Oryza sativa LOC_Os03g03350 (Os03g0124900 protein)

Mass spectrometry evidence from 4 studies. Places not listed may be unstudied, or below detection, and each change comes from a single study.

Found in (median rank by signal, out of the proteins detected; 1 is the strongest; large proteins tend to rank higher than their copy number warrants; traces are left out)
• anther: #820 of 1700 (1 study)
• shoot: #1500 of 4300 (1 study)
• shoot (Oryza sativa with Rhizoctonia solani): #1600 of 4300 (1 study)
• leaf: #2000 of 4500 (2 studies, 1300 to 2700)
• leaf (Oryza sativa with Magnaporthe oryzae): #1500 of 2300 (1 study)

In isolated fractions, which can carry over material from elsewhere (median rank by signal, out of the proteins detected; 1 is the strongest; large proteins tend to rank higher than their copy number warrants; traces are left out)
• shoot, extracellular vesicles: #900 of 3900 (1 study)